**NDE1, Nuclear distribution protein nudE homolog 1, Gallus gallus [Q5ZMC9]**

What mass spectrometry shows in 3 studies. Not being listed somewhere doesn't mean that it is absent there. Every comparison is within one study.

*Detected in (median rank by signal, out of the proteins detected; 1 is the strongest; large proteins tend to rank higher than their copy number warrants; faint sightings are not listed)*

  upper beak epithelium | #680 of 1500 (1 study)
  DT40 cells | #2900 of 5100 (2 studies, 2400 to 3300)

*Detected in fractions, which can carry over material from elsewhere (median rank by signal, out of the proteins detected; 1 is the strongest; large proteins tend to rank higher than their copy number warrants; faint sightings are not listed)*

  DT40 cells, chromatin | #1400 of 5700 (1 study)

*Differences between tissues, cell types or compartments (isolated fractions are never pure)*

  Gallus gallus | egg tooth vs upper beak epithelium | 11-fold lower (n=3)